# Bos taurus RARRES2 (Retinoic acid receptor responder protein 2)

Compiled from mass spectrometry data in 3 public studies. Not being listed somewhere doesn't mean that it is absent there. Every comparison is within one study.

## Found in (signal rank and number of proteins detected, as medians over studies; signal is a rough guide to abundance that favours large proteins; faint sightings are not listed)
anterior pituitary; no. 210 of 3800 (1 study)
vitreous humor; no. 450 of 1200 (1 study)

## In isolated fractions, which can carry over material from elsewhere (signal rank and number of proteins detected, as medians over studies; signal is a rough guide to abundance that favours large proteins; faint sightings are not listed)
articular cartilage, culture medium; no. 120 of 470 (1 study)

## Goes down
anterior pituitary gland of 21-week-old Angus heifer calves | high plane of nutrition vs moderate plane of nutrition | 1.7x (n=12)
culture medium of knee articular cartilage explants from 1-2-week-old calves | TNFα/IL-6/sIL-6R cytokines vs untreated | 2.3x (n=3)
culture medium of knee articular cartilage explants from 1-2-week-old calves | dexamethasone vs untreated | 1.5x (n=3)